# CELE_F29B9.11, Cytochrome c oxidase polypeptide VIIc, Caenorhabditis elegans [Q9GYI1]

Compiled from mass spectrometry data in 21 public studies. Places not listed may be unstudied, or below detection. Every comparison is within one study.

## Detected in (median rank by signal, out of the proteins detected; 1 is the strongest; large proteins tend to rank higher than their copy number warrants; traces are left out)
adult worm: #210 of 2100 (1 study)
whole body: #410 of 5100 (5 studies, 300 to 1200)
whole organism: #430 of 4500 (5 studies, 140 to 2000)
intestine: #370 of 2100 (1 study)
germline: #310 of 720 (1 study)
gonad: #580 of 2500 (1 study)
L4 larva: #750 of 1700 (1 study)
whole animal: #1800 of 5200 (2 studies, 1500 to 2100)
young adult: #2400 of 4900 (3 studies, 280 to 2700)

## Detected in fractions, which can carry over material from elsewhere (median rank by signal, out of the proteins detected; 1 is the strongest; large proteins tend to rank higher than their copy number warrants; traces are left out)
whole animal, polysomes: #200 of 2900 (1 study)
whole-animal lysate, insoluble fraction: #690 of 2700 (1 study)

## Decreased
adult day 5 vs adult day 1 — single whole adult Caenorhabditis elegans worms — 2.5x (n=11)
added Sip1 vs no added chaperone — soluble fraction of lysate from non-synchronized hsp-17 deletion Caenorhabditis elegans heated at 37 °C — 1.8x (n=4)

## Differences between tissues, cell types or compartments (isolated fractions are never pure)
gonad vs intestine, single-worm tissue — Caenorhabditis elegans — 2.2x lower (n=6)
gonad vs intestine, tissue pooled from five worms — Caenorhabditis elegans — 2.9x lower (n=4)
gonad vs intestine — Caenorhabditis elegans — 2.8x lower (n=3)